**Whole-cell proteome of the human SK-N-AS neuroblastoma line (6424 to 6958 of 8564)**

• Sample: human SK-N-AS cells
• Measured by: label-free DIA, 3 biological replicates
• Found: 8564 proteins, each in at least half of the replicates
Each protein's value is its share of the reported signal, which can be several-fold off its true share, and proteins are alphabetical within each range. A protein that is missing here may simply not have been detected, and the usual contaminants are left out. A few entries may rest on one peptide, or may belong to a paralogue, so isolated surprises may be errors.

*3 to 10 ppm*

| gene | description |
| --- | --- |
| A0A2R8Y3M9 | Group XIIA secretory phospholipase A2 |
| ABAT | 4-aminobutyrate aminotransferase, mitochondrial |
| ABCC2 | ATP-binding cassette sub-family C member 2 |
| ABCC5 | ATP-binding cassette sub-family C member 5 |
| ABHD13 | Protein ABHD13 |
| ABHD17B | Alpha/beta hydrolase domain-containing protein 17B |
| ABRAXAS1 | BRCA1-A complex subunit Abraxas 1 |
| ACAD10 | Acyl-CoA dehydrogenase family member 10 |
| ACADS | Short-chain specific acyl-CoA dehydrogenase, mitochondrial |
| ACTN4 | Alpha-actinin-4 |
| ADAM15 | Disintegrin and metalloproteinase domain-containing protein 15 |
| ADAT3 | Probable inactive tRNA-specific adenosine deaminase-like protein 3 |
| ADGRE2 | Adhesion G protein-coupled receptor E2 |
| ADNP2 | Activity-dependent neuroprotector homeobox protein 2 |
| AFG1L | AFG1-like ATPase |
| AJUBA | LIM domain-containing protein ajuba |
| AKNA | Microtubule organization protein AKNA |
| ALDH1A2 | Retinal dehydrogenase 2 |
| ALMS1 | Centrosome-associated protein ALMS1 |
| ANKRD16 | Ankyrin repeat domain-containing protein 16 |
| ANKRD39 | Ankyrin repeat domain-containing protein 39 |
| ANKRD54 | Ankyrin repeat domain-containing protein 54 |
| APEX2 | DNA-(apurinic or apyrimidinic site) endonuclease 2 |
| ARAF | Serine/threonine-protein kinase A-Raf |
| ARG2 | Arginase-2, mitochondrial |
| ARHGAP11A | Rho GTPase-activating protein 11A |
| ARHGAP21 | Rho GTPase-activating protein 21 |
| ARHGAP29 | Rho GTPase-activating protein 29 |
| ARMCX1 | Armadillo repeat-containing X-linked protein 1 |
| ARNT2 | Aryl hydrocarbon receptor nuclear translocator 2 |
| ARRDC1 | Arrestin domain-containing protein 1 |
| ASB1 | Ankyrin repeat and SOCS box protein 1 |
| ASB3 | Ankyrin repeat and SOCS box protein 3 |
| ASNSD1 | Asparagine synthetase domain-containing protein 1 |
| ASTE1 | Single-strand DNA endonuclease ASTE1 |
| ATF2 | Cyclic AMP-dependent transcription factor ATF-2 |
| ATF7IP | Activating transcription factor 7-interacting protein 1 |
| ATG101 | Autophagy-related protein 101 |
| ATG14 | Beclin 1-associated autophagy-related key regulator |
| ATP11B | Phospholipid-transporting ATPase IF |
| ATR | Serine/threonine-protein kinase ATR |
| ATXN1L | Ataxin-1-like |
| B3GALNT2 | UDP-GalNAc:beta-1,3-N-acetylgalactosaminyltransferase 2 |
| B3GALT1 | Beta-1,3-galactosyltransferase 1 |
| B4GALT4 | Beta-1,4-galactosyltransferase 4 |
| B4GALT7 | Beta-1,4-galactosyltransferase 7 |
| BAP1 | Ubiquitin carboxyl-terminal hydrolase BAP1 |
| BCAS3 | BCAS3 microtubule associated cell migration factor |
| BCL3 | B-cell lymphoma 3 protein |
| BCL9L | B-cell CLL/lymphoma 9-like protein |
| BLM | RecQ-like DNA helicase BLM |
| BMP1 | Bone morphogenetic protein 1 |
| BORCS8 | BLOC-1-related complex subunit 8 |
| BRCA1 | Breast cancer type 1 susceptibility protein |
| BRMS1L | Breast cancer metastasis-suppressor 1-like protein |
| BRPF1 | Peregrin |
| BRPF3 | Bromodomain and PHD finger-containing protein 3 |
| BTN2A1 | Butyrophilin subfamily 2 member A1 |
| C18orf21 | UPF0711 protein C18orf21 |
| C1orf174 | UPF0688 protein C1orf174 |
| C2CD5 | C2 domain-containing protein 5 |
| C2orf69 | Mitochondrial protein C2orf69 |
| C2orf76 | UPF0538 protein C2orf76 |
| C4A/C4B | Complement C4-A |
| C6orf47 | Uncharacterized protein C6orf47 |
| C9orf72 | Guanine nucleotide exchange factor C9orf72 |
| CACUL1 | CDK2-associated and cullin domain-containing protein 1 |
| CAPN7 | Calpain-7 |
| CAV1 | Caveolin-1 |
| CCDC126 | Coiled-coil domain-containing protein 126 |
| CCDC174 | Coiled-coil domain-containing protein 174 |
| CCNYL1 | Cyclin-Y-like protein 1 |
| CCP110 | Centriolar coiled-coil protein of 110 kDa |
| CD36 | Platelet glycoprotein 4 |
| CD3E | T-cell surface glycoprotein CD3 epsilon chain |
| CD9 | CD9 antigen |
| CDC37L1 | Hsp90 co-chaperone Cdc37-like 1 |
| CDIN1 | CDAN1-interacting nuclease 1 |
| CDKN2A | Cyclin-dependent kinase inhibitor 2A |
| CENPC | Centromere protein C |
| CENPH | Centromere protein H |
| CENPX | Centromere protein X |
| CEP76 | Centrosomal protein of 76 kDa |
| CETN3 | Centrin-3 |
| CFI | Complement factor I |
| CHFR | E3 ubiquitin-protein ligase CHFR |
| CIR1 | Corepressor interacting with RBPJ 1 |
| CLCN6 | H(+)/Cl(-) exchange transporter 6 |
| CLMP | CXADR-like membrane protein |
| CLU | Clusterin |
| CMTR2 | Cap-specific mRNA (nucleoside-2'-O-)-methyltransferase 2 |
| CNTFR | Ciliary neurotrophic factor receptor subunit alpha |
| COL4A2 | Collagen alpha-2(IV) chain |
| COMMD5 | COMM domain-containing protein 5 |
| COQ8A | Atypical kinase COQ8A, mitochondrial |
| COX19 | Cytochrome c oxidase assembly protein COX19 |
| CPTP | Ceramide-1-phosphate transfer protein |
| CRYBG1 | Beta/gamma crystallin domain-containing protein 1 |
| CSGALNACT2 | Chondroitin sulfate N-acetylgalactosaminyltransferase 2 |
| CSPG4 | Chondroitin sulfate proteoglycan 4 |
| CTNNAL1 | Alpha-catulin |
| CTNNBIP1 | Beta-catenin-interacting protein 1 |
| CUL7 | Cullin-7 |
| CXADR | Coxsackievirus and adenovirus receptor |
| CYB561D2 | Transmembrane reductase CYB561D2 |
| CYFIP2 | Cytoplasmic FMR1-interacting protein 2 |
| CYP1B1 | Cytochrome P450 1B1 |
| DBF4 | Protein DBF4 homolog A |
| DCAF11 | DDB1- and CUL4-associated factor 11 |
| DCBLD1 | Discoidin, CUB and LCCL domain-containing protein 1 |
| DDHD2 | Triacylglycerol hydrolase DDHD2 |
| DDR1 | Epithelial discoidin domain-containing receptor 1 |
| DEDD | Death effector domain-containing protein |
| DENND1C | DENN domain-containing protein 1C |
| DENND4A | C-myc promoter-binding protein |
| DGKH | Diacylglycerol kinase eta |
| DGLUCY | D-glutamate cyclase, mitochondrial |
| DHRS11 | Dehydrogenase/reductase SDR family member 11 |
| DKK1 | Dickkopf-related protein 1 |
| DLG5 | Disks large homolog 5 |
| DMAC2L | ATP synthase subunit s, mitochondrial |
| DNAJC25 | DnaJ homolog subfamily C member 25 |
| DNAJC30 | DnaJ homolog subfamily C member 30, mitochondrial |
| DNAL1 | Dynein axonemal light chain 1 |
| DNASE1 | Deoxyribonuclease-1 |
| DNMT3A | DNA (cytosine-5)-methyltransferase 3A |
| DNTT | DNA nucleotidylexotransferase |
| DPAGT1 | UDP-N-acetylglucosamine--dolichyl-phosphate N-acetylglucosaminephosphotransferase |
| DPYSL4 | Dihydropyrimidinase-related protein 4 |
| E2F3 | Transcription factor E2F3 |
| EAPP | E2F-associated phosphoprotein |
| EBAG9 | Receptor-binding cancer antigen expressed on SiSo cells |
| ECM1 | Extracellular matrix protein 1 |
| EED | Polycomb protein EED |
| ELL | RNA polymerase II elongation factor ELL |
| EMC9 | ER membrane protein complex subunit 9 |
| ENTPD4 | Ectonucleoside triphosphate diphosphohydrolase 4 |
| ENTR1 | Endosome-associated-trafficking regulator 1 |
| EPHX2 | Bifunctional epoxide hydrolase 2 |
| ERCC6 | DNA excision repair protein ERCC-6 |
| ESRRA | Steroid hormone receptor ERR1 |
| ETV3 | ETS translocation variant 3 |
| FAM111A | Serine protease FAM111A |
| FAM171A2 | Protein FAM171A2 |
| FAM193A | Protein FAM193A |
| FAM76A | Protein FAM76A |
| FARP1 | FERM, ARHGEF and pleckstrin domain-containing protein 1 |
| FBH1 | F-box DNA helicase 1 |
| FBLN2 | Fibulin-2 |
| FBXL15 | F-box/LRR-repeat protein 15 |
| FBXO28 | F-box only protein 28 |
| FBXO46 | F-box only protein 46 |
| FCHSD1 | F-BAR and double SH3 domains protein 1 |
| FGD2 | FYVE, RhoGEF and PH domain-containing protein 2 |
| FGFBP1 | Fibroblast growth factor-binding protein 1 |
| FKBPL | FK506-binding protein-like |
| FMNL1 | Formin-like protein 1 |
| FMNL3 | Formin-like protein 3 |
| FOSL2 | Fos-related antigen 2 |
| FPGS | Folylpolyglutamate synthase, mitochondrial |
| GAB1 | GRB2-associated-binding protein 1 |
| GALK2 | N-acetylgalactosamine kinase |
| GALNT3 | Polypeptide N-acetylgalactosaminyltransferase 3 |
| GALNT6 | Polypeptide N-acetylgalactosaminyltransferase 6 |
| GAN | Gigaxonin |
| GAS2L1 | GAS2-like protein 1 |
| GDAP2 | Ganglioside-induced differentiation-associated protein 2 |
| GDPD1 | Lysophospholipase D GDPD1 |
| GDPGP1 | GDP-D-glucose phosphorylase 1 |
| GFPT2 | Glutamine--fructose-6-phosphate aminotransferase [isomerizing] 2 |
| GFRA2 | GDNF family receptor alpha-2 |
| GGNBP2 | Gametogenetin-binding protein 2 |
| GGT7 | Glutathione hydrolase 7 |
| GJC1 | Gap junction gamma-1 protein |
| GMEB1 | Glucocorticoid modulatory element-binding protein 1 |
| GNAO1 | Guanine nucleotide-binding protein G(o) subunit alpha |
| GOLGA1 | Golgin subfamily A member 1 |
| GPATCH2 | G patch domain-containing protein 2 |
| GPRIN1 | G protein-regulated inducer of neurite outgrowth 1 |
| GRB10 | Growth factor receptor-bound protein 10 |
| GTPBP2 | GTP-binding protein 2 |
| GUF1 | Translation factor GUF1, mitochondrial |
| GZF1 | GDNF-inducible zinc finger protein 1 |
| H6PD | GDH/6PGL endoplasmic bifunctional protein |
| HACD2 | Very-long-chain (3R)-3-hydroxyacyl-CoA dehydratase 2 |
| HEATR5A | HEAT repeat-containing protein 5A |
| HECTD4 | Probable E3 ubiquitin-protein ligase HECTD4 |
| HERC5 | E3 ISG15--protein ligase HERC5 |
| HERPUD2 | Homocysteine-responsive endoplasmic reticulum-resident ubiquitin-like domain member 2 protein |
| HIC2 | Hypermethylated in cancer 2 protein |
| HMG20B | SWI/SNF-related matrix-associated actin-dependent regulator of chromatin subfamily E member 1-related |
| HMGA2 | High mobility group protein HMGI-C |
| HOOK2 | Protein Hook homolog 2 |
| HSD17B7 | 3-keto-steroid reductase/17-beta-hydroxysteroid dehydrogenase 7 |
| HTD2 | Hydroxyacyl-thioester dehydratase type 2, mitochondrial |
| ICE2 | Little elongation complex subunit 2 |
| ID3 | DNA-binding protein inhibitor ID-3 |
| IFRD2 | Interferon-related developmental regulator 2 |
| IFT140 | Intraflagellar transport protein 140 homolog |
| IFT43 | Intraflagellar transport protein 43 homolog |
| IFT56 | Intraflagellar transport protein 56 |
| IFT70A | Intraflagellar transport protein 70A |
| IGSF3 | Immunoglobulin superfamily member 3 |
| IL6ST | Interleukin-6 receptor subunit beta |
| ING1 | Inhibitor of growth protein 1 |
| INO80C | INO80 complex subunit C |
| INPP4A | Inositol polyphosphate-4-phosphatase type I A |
| INPP5B | Type II inositol 1,4,5-trisphosphate 5-phosphatase |
| ISG15 | Ubiquitin-like protein ISG15 |
| ITFG1 | T-cell immunomodulatory protein |
| ITGA8 | Integrin alpha-8 |
| ITGB1BP1 | Integrin beta-1-binding protein 1 |
| ITPRIP | Inositol 1,4,5-trisphosphate receptor-interacting protein |
| ITPRIPL2 | Inositol 1,4,5-trisphosphate receptor-interacting protein-like 2 |
| JMJD1C | Probable JmjC domain-containing histone demethylation protein 2C |
| JPH1 | Junctophilin-1 |
| KANSL3 | KAT8 regulatory NSL complex subunit 3 |
| KAT14 | Cysteine-rich protein 2-binding protein |
| KCNK1 | Potassium channel subfamily K member 1 |
| KCTD10 | BTB/POZ domain-containing adapter for CUL3-mediated RhoA degradation protein 3 |
| KCTD18 | BTB/POZ domain-containing protein KCTD18 |
| KCTD3 | BTB/POZ domain-containing protein KCTD3 |
| KDM1B | Lysine-specific histone demethylase 2 |
| KHNYN | Protein KHNYN |
| KIAA0319L | Dyslexia-associated protein KIAA0319-like protein |
| KIAA1217 | Sickle tail protein homolog |
| KIF1C | Kinesin-like protein KIF1C |
| KLHDC2 | Kelch domain-containing protein 2 |
| KLHDC3 | Kelch domain-containing protein 3 |
| KLHL22 | Kelch-like protein 22 |
| KLHL9 | Kelch-like protein 9 |
| KMT2A | Histone-lysine N-methyltransferase 2A |
| KNL1 | Outer kinetochore KNL1 complex subunit KNL1 |
| LAMC2 | Laminin subunit gamma-2 |
| LCORL | Ligand-dependent nuclear receptor corepressor-like protein |
| LCP1 | Plastin-2 |
| LENG8 | Leukocyte receptor cluster member 8 |
| LEPROTL1 | Leptin receptor overlapping transcript-like 1 |
| LGR5 | Leucine-rich repeat-containing G-protein coupled receptor 5 |
| LIAS | Lipoyl synthase, mitochondrial |
| LIN37 | Protein lin-37 homolog |
| LMBRD1 | Lysosomal cobalamin transport escort protein LMBD1 |
| LMTK2 | Serine/threonine-protein kinase LMTK2 |
| LOXHD1 | Lipoxygenase homology domain-containing protein 1 |
| LOXL2 | Lysyl oxidase homolog 2 |
| LRCH4 | Leucine-rich repeat and calponin homology domain-containing protein 4 |
| LRR1 | Leucine-rich repeat protein 1 |
| LRRC8E | Volume-regulated anion channel subunit LRRC8E |
| LSR | Lipolysis-stimulated lipoprotein receptor |
| MAGED4 | Melanoma-associated antigen D4 |
| MAGI3 | Membrane-associated guanylate kinase, WW and PDZ domain-containing protein 3 |
| MAP4K3 | Mitogen-activated protein kinase kinase kinase kinase 3 |
| MAP9 | Microtubule-associated protein 9 |
| MAPKBP1 | Mitogen-activated protein kinase-binding protein 1 |
| MARCHF7 | E3 ubiquitin-protein ligase MARCHF7 |
| MBD4 | Methyl-CpG-binding domain protein 4 |
| MBIP | MAP3K12-binding inhibitory protein 1 |
| MCEE | Methylmalonyl-CoA epimerase, mitochondrial |
| MCRIP2 | MAPK regulated corepressor interacting protein 2 |
| MED11 | Mediator of RNA polymerase II transcription subunit 11 |
| MED28 | Mediator of RNA polymerase II transcription subunit 28 |
| MED7 | Mediator of RNA polymerase II transcription subunit 7 |
| METTL8 | tRNA N(3)-cytidine methyltransferase METTL8, mitochondrial |
| MFSD5 | Molybdate-anion transporter |
| MGAT1 | Alpha-1,3-mannosyl-glycoprotein 2-beta-N-acetylglucosaminyltransferase |
| MIGA1 | Mitoguardin 1 |
| MKRN1 | E3 ubiquitin-protein ligase makorin-1 |
| MLKL | Mixed lineage kinase domain-like protein |
| MMADHC | Cobalamin trafficking protein CblD |
| MMS22L | Protein MMS22-like |
| MOB2 | MOB kinase activator 2 |
| MSL3 | MSL complex subunit 3 |
| MT1F | Metallothionein-1F |
| MTARC1 | Mitochondrial amidoxime-reducing component 1 |
| MTFR1L | Mitochondrial fission regulator 1-like |
| MTIF3 | Translation initiation factor IF-3, mitochondrial |
| MTM1 | Myotubularin |
| MTMR1 | Phosphatidylinositol-3-phosphate phosphatase MTMR1 |
| MTRF1 | Peptide chain release factor 1, mitochondrial |
| MYBL2 | Myb-related protein B |
| MYO5C | Unconventional myosin-Vc |
| NAA40 | N-alpha-acetyltransferase 40 |
| NANP | N-acylneuraminate-9-phosphatase |
| NAV1 | Neuron navigator 1 |
| NBEAL2 | Neurobeachin-like protein 2 |
| NDOR1 | NADPH-dependent diflavin oxidoreductase 1 |
| NDUFAF6 | NADH dehydrogenase (ubiquinone) complex I, assembly factor 6 |
| NECAB1 | N-terminal EF-hand calcium-binding protein 1 |
| NHLRC3 | NHL repeat-containing protein 3 |
| NISCH | Nischarin |
| NOCT | Nocturnin |
| NR2C2 | Nuclear receptor subfamily 2 group C member 2 |
| NUDT6 | Nucleoside diphosphate-linked moiety X motif 6 |
| NXN | Nucleoredoxin |
| OASL | 2'-5'-oligoadenylate synthase-like protein |
| OPA3 | Optic atrophy 3 protein |
| OPLAH | 5-oxoprolinase |
| ORC6 | Origin recognition complex subunit 6 |
| OSBPL6 | Oxysterol-binding protein-related protein 6 |
| OTUD5 | OTU domain-containing protein 5 |
| PADI3 | Protein-arginine deiminase type-3 |
| PAFAH2 | Platelet-activating factor acetylhydrolase 2, cytoplasmic |
| PALMD | Palmdelphin |
| PANK1 | Pantothenate kinase 1 |
| PARP16 | Protein mono-ADP-ribosyltransferase PARP16 |
| PARP2 | Poly [ADP-ribose] polymerase 2 |
| PAWR | PRKC apoptosis WT1 regulator protein |
| PAXIP1 | PAX-interacting protein 1 |
| PBLD | Phenazine biosynthesis-like domain-containing protein |
| PCDH9 | Protocadherin-9 |
| PDCD7 | Programmed cell death protein 7 |
| PDE3A | cGMP-inhibited 3',5'-cyclic phosphodiesterase 3A |
| PDSS1 | All trans-polyprenyl-diphosphate synthase PDSS1 |
| PDSS2 | All trans-polyprenyl-diphosphate synthase PDSS2 |
| PDZRN3 | E3 ubiquitin-protein ligase PDZRN3 |
| PEX3 | Peroxisomal biogenesis factor 3 |
| PFKFB3 | 6-phosphofructo-2-kinase/fructose-2,6-bisphosphatase 3 |
| PGM2L1 | Glucose 1,6-bisphosphate synthase |
| PGPEP1 | Pyroglutamyl-peptidase 1 |
| PIAS2 | E3 SUMO-protein ligase PIAS2 |
| PIGG | GPI ethanolamine phosphate transferase 2, catalytic subunit |
| PIGH | Phosphatidylinositol N-acetylglucosaminyltransferase subunit H |
| PIGX | GPI alpha-1,4-mannosyltransferase I, stabilizing subunit |
| PIM2 | Serine/threonine-protein kinase pim-2 |
| PITPNC1 | Cytoplasmic phosphatidylinositol transfer protein 1 |
| PJA1 | E3 ubiquitin-protein ligase Praja-1 |
| PKIG | cAMP-dependent protein kinase inhibitor gamma |
| PKMYT1 | Membrane-associated tyrosine- and threonine-specific cdc2-inhibitory kinase |
| PLCB1 | 1-phosphatidylinositol 4,5-bisphosphate phosphodiesterase beta-1 |
| PLEKHA6 | Pleckstrin homology domain-containing family A member 6 |
| PLEKHF1 | Pleckstrin homology domain-containing family F member 1 |
| PNPLA2 | Patatin-like phospholipase domain-containing protein 2 |
| POLR3G | DNA-directed RNA polymerase III subunit RPC7 |
| POMGNT1 | Protein O-linked-mannose beta-1,2-N-acetylglucosaminyltransferase 1 |
| PPL | Periplakin |
| PPP1R35 | Protein phosphatase 1 regulatory subunit 35 |
| PPP1R3D | Protein phosphatase 1 regulatory subunit 3D |
| PRADC1 | Protease-associated domain-containing protein 1 |
| PRELID3B | PRELI domain containing protein 3B |
| PRKAA2 | 5'-AMP-activated protein kinase catalytic subunit alpha-2 |
| PROSER2 | Proline and serine-rich protein 2 |
| PROX1 | Prospero homeobox protein 1 |
| PRXL2B | Prostamide/prostaglandin F synthase |
| PRXL2C | Peroxiredoxin-like 2C |
| PTOV1 | Prostate tumor-overexpressed gene 1 protein |
| PTPMT1 | Phosphatidylglycerophosphatase and protein-tyrosine phosphatase 1 |
| PTPRJ | Receptor-type tyrosine-protein phosphatase eta |
| PTPRO | Receptor-type tyrosine-protein phosphatase O |
| PTPRZ1 | Receptor-type tyrosine-protein phosphatase zeta |
| RAB22A | Ras-related protein Rab-22A |
| RAB25 | Ras-related protein Rab-25 |
| RAB28 | Ras-related protein Rab-28 |
| RAB3IP | Rab-3A-interacting protein |
| RAD17 | Cell cycle checkpoint protein RAD17 |
| RAD51 | DNA repair protein RAD51 homolog 1 |
| RAD54L2 | Helicase ARIP4 |
| RAP2B | Ras-related protein Rap-2b |
| RAPGEF4 | Rap guanine nucleotide exchange factor 4 |
| RBBP8 | DNA endonuclease RBBP8 |
| RBFA | Putative ribosome-binding factor A, mitochondrial |
| RBM38 | RNA-binding protein 38 |
| RBM47 | RNA-binding protein 47 |
| RBSN | Rabenosyn-5 |
| RCAN1 | Calcipressin-1 |
| RDH13 | Retinol dehydrogenase 13 |
| RFX5 | DNA-binding protein RFX5 |
| RFXANK | DNA-binding protein RFXANK |
| RGL1 | Ral guanine nucleotide dissociation stimulator-like 1 |
| RGPD1/RGPD2 | RANBP2-like and GRIP domain-containing protein 1 |
| RHBDF2 | Inactive rhomboid protein 2 |
| RHOBTB3 | Rho-related BTB domain-containing protein 3 |
| RHPN2 | Rhophilin-2 |
| RILPL1 | RILP-like protein 1 |
| RILPL2 | RILP-like protein 2 |
| RMDN2 | Regulator of microtubule dynamics protein 2 |
| RMI2 | RecQ-mediated genome instability protein 2 |
| RNF170 | E3 ubiquitin-protein ligase RNF170 |
| RNF220 | E3 ubiquitin-protein ligase RNF220 |
| RPAP2 | Putative RNA polymerase II subunit B1 CTD phosphatase RPAP2 |
| RPP21 | Ribonuclease P protein subunit p21 |
| RPS6KA5 | Ribosomal protein S6 kinase alpha-5 |
| RPS6KB2 | Ribosomal protein S6 kinase beta-2 |
| RPUSD3 | Mitochondrial mRNA pseudouridine synthase RPUSD3 |
| RPUSD4 | Pseudouridylate synthase RPUSD4, mitochondrial |
| RRM2B | Ribonucleoside-diphosphate reductase subunit M2 B |
| RSBN1 | Lysine-specific demethylase 9 |
| RTTN | Rotatin |
| RUSC1 | AP-4 complex accessory subunit RUSC1 |
| RWDD2B | RWD domain-containing protein 2B |
| SARDH | Sarcosine dehydrogenase, mitochondrial |
| SAV1 | Protein salvador homolog 1 |
| SBF2 | Myotubularin-related protein 13 |
| SCNM1 | Sodium channel modifier 1 |
| SCO2 | Protein SCO2 homolog, mitochondrial |
| SDCCAG8 | Serologically defined colon cancer antigen 8 |
| SELENOM | Selenoprotein M |
| SELENOS | Selenoprotein S |
| SEMA4A | Semaphorin-4A |
| SENP2 | Sentrin-specific protease 2 |
| SENP5 | Sentrin-specific protease 5 |
| SENP6 | Sentrin-specific protease 6 |
| SEPSECS | O-phosphoseryl-tRNA(Sec) selenium transferase |
| SEPTIN5 | Septin-5 |
| SERPINE1 | Plasminogen activator inhibitor 1 |
| SESTD1 | SEC14 domain and spectrin repeat-containing protein 1 |
| SGPP1 | Sphingosine-1-phosphate phosphatase 1 |
| SH3RF1 | E3 ubiquitin-protein ligase SH3RF1 |
| SHARPIN | Sharpin |
| SHKBP1 | SH3KBP1-binding protein 1 |
| SIKE1 | Suppressor of IKBKE 1 |
| SINHCAF | SIN3-HDAC complex-associated factor |
| SKA3 | Spindle and kinetochore-associated protein 3 |
| SLC15A4 | Solute carrier family 15 member 4 |
| SLC25A20 | Mitochondrial carnitine/acylcarnitine carrier protein |
| SLC25A33 | Solute carrier family 25 member 33 |
| SLC37A4 | Glucose-6-phosphate exchanger SLC37A4 |
| SLC4A7 | Sodium bicarbonate cotransporter 3 |
| SLC5A3 | Sodium/myo-inositol cotransporter |
| SLC7A2 | Cationic amino acid transporter 2 |
| SLCO3A1 | Solute carrier organic anion transporter family member 3A1 |
| SLFN5 | Schlafen family member 5 |
| SLIT1 | Slit homolog 1 protein |
| SLITRK6 | SLIT and NTRK-like protein 6 |
| SLMAP | Sarcolemmal membrane-associated protein |
| SMPD1 | Sphingomyelin phosphodiesterase |
| SMTN | Smoothelin |
| SMYD3 | Histone-lysine N-methyltransferase SMYD3 |
| SNAPC3 | snRNA-activating protein complex subunit 3 |
| SNAPC4 | snRNA-activating protein complex subunit 4 |
| SNTB1 | Beta-1-syntrophin |
| SNX14 | Sorting nexin-14 |
| SORT1 | Sortilin |
| SOX4 | Transcription factor SOX-4 |
| SP1 | Transcription factor Sp1 |
| SPA17 | Sperm surface protein Sp17 |
| SPG7 | Mitochondrial inner membrane m-AAA protease component paraplegin |
| SPINDOC | Spindlin interactor and repressor of chromatin-binding protein |
| SPIRE1 | Protein spire homolog 1 |
| SPPL2B | Signal peptide peptidase-like 2B |
| SRGAP1 | SLIT-ROBO Rho GTPase-activating protein 1 |
| SSBP4 | Single-stranded DNA-binding protein 4 |
| SSH1 | Protein phosphatase Slingshot homolog 1 |
| STBD1 | Starch-binding domain-containing protein 1 |
| STK11 | Serine/threonine-protein kinase STK11 |
| STK17A | Serine/threonine-protein kinase 17A |
| STOML1 | Stomatin-like protein 1 |
| STRA6 | Receptor for retinol uptake STRA6 |
| STXBP2 | Syntaxin-binding protein 2 |
| SUPT3H | Transcription initiation protein SPT3 homolog |
| SUSD5 | Sushi domain-containing protein 5 |
| SUV39H1 | Histone-lysine N-methyltransferase SUV39H1 |
| SYNJ2 | Synaptojanin-2 |
| SZT2 | KICSTOR complex protein SZT2 |
| TADA3 | Transcriptional adapter 3 |
| TAF8 | Transcription initiation factor TFIID subunit 8 |
| TANGO6 | Transport and Golgi organization protein 6 homolog |
| TARS3 | Threonine--tRNA ligase 2, cytoplasmic |
| TASOR2 | Protein TASOR 2 |
| TBCEL | Tubulin-specific chaperone cofactor E-like protein |
| TBCK | TBC domain-containing protein kinase-like protein |
| TBPL1 | TATA box-binding protein-like 1 |
| TBX3 | T-box transcription factor TBX3 |
| TCF20 | Transcription factor 20 |
| TCF25 | Ribosome quality control complex subunit TCF25 |
| TCTN3 | Tectonic-3 |
| TDRKH | Tudor and KH domain-containing protein |
| TDRP | Testis development-related protein |
| TESC | Calcineurin B homologous protein 3 |
| TFPT | TCF3 fusion partner |
| THAP4 | Peroxynitrite isomerase THAP4 |
| THSD4 | Thrombospondin type-1 domain-containing protein 4 |
| TM2D2 | TM2 domain-containing protein 2 |
| TM7SF3 | Transmembrane 7 superfamily member 3 |
| TMEM102 | Transmembrane protein 102 |
| TMEM126B | Complex I assembly factor TMEM126B, mitochondrial |
| TMEM138 | Transmembrane protein 138 |
| TMEM164 | Transmembrane protein 164 |
| TMEM208 | Transmembrane protein 208 |
| TMEM50B | Transmembrane protein 50B |
| TMEM69 | Transmembrane protein 69 |
| TMOD1 | Tropomodulin-1 |
| TNC | Tenascin |
| TNK1 | Non-receptor tyrosine-protein kinase TNK1 |
| TNKS | Poly [ADP-ribose] polymerase tankyrase-1 |
| TNXB | Tenascin-X |
| TPRG1L | Tumor protein p63-regulated gene 1-like protein |
| TPRN | Taperin |
| TRABD | TraB domain-containing protein |
| TRERF1 | Transcriptional-regulating factor 1 |
| TRIM29 | Tripartite motif-containing protein 29 |
| TRIM3 | Tripartite motif-containing protein 3 |
| TRIM41 | E3 ubiquitin-protein ligase TRIM41 |
| TRMT61B | tRNA (adenine(58)-N(1))-methyltransferase, mitochondrial |
| TRMU | Mitochondrial tRNA-specific 2-thiouridylase 1 |
| TSPAN14 | Tetraspanin-14 |
| TTC17 | Tetratricopeptide repeat protein 17 |
| TTF1 | Transcription termination factor 1 |
| TUSC2 | Tumor suppressor candidate 2 |
| TUT4 | Terminal uridylyltransferase 4 |
| UBALD1 | UBA-like domain-containing protein 1 |
| ULK3 | Serine/threonine-protein kinase ULK3 |
| UNC5B | Netrin receptor UNC5B |
| VGLL4 | Transcription cofactor vestigial-like protein 4 |
| VRK3 | Serine/threonine-protein kinase VRK3 |
| WASH6P | WAS protein family homolog 6 |
| WDR59 | GATOR2 complex protein WDR59 |
| WDR62 | WD repeat-containing protein 62 |
| WDR83 | WD repeat domain-containing protein 83 |
| WDSUB1 | WD repeat, SAM and U-box domain-containing protein 1 |
| WWP2 | NEDD4-like E3 ubiquitin-protein ligase WWP2 |
| YAF2 | YY1-associated factor 2 |
| YJU2 | Splicing factor YJU2 |
| YY1AP1 | YY1-associated protein 1 |
| ZCCHC17 | Zinc finger CCHC domain-containing protein 17 |
| ZCCHC2 | Zinc finger CCHC domain-containing protein 2 |
| ZCCHC7 | Zinc finger CCHC domain-containing protein 7 |
| ZDHHC18 | Palmitoyltransferase ZDHHC18 |
| ZDHHC3 | Palmitoyltransferase ZDHHC3 |
| ZDHHC6 | Palmitoyltransferase ZDHHC6 |
| ZFAND3 | AN1-type zinc finger protein 3 |
| ZFHX4 | Zinc finger homeobox protein 4 |
| ZFTRAF1 | Zinc finger TRAF-type-containing protein 1 |
| ZNF106 | Zinc finger protein 106 |
| ZNF195 | Zinc finger protein 195 |
| ZNF277 | Zinc finger protein 277 |
| ZNF358 | Zinc finger protein 358 |
| ZNF385A | Zinc finger protein 385A |
| ZNF423 | Zinc finger protein 423 |
| ZNF460 | Zinc finger protein 460 |
| ZNF581 | Zinc finger protein 581 |
| ZNF654 | Zinc finger protein 654 |
| ZNF747 | Zinc finger protein 747 |
| ZNHIT1 | Zinc finger HIT domain-containing protein 1 |
| ZNRF1 | E3 ubiquitin-protein ligase ZNRF1 |
| ZYG11B | Protein zyg-11 homolog B |